**Plasmodium falciparum Leucine-rich repeat protein (PF3D7_1432400)**

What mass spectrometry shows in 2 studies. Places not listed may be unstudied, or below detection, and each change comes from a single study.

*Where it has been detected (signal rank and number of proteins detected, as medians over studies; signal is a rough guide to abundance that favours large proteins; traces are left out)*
* cultured cells  rank 990 of 4200 (1 study)
* stage V gametocytes  rank 940 of 2300 (1 study)

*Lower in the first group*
* GID1 knockout vs wild type [Plasmodium falciparum parasites in cultured human red blood cells, whole cell lysate]: 1.7× (n=5)
* GID2 knockout vs wild type [Plasmodium falciparum parasites in cultured human red blood cells, whole cell lysate]: 3.7× (n=5)
* GD1 knockout vs wild type, day 5 [Plasmodium falciparum gametocytes in cultured human red blood cells]: 1.7× (n=5)
* DPL deletion vs wild type, day 12 [Plasmodium falciparum IGP2 gametocytes in cultured human red blood cells]: 1.8× (n=4)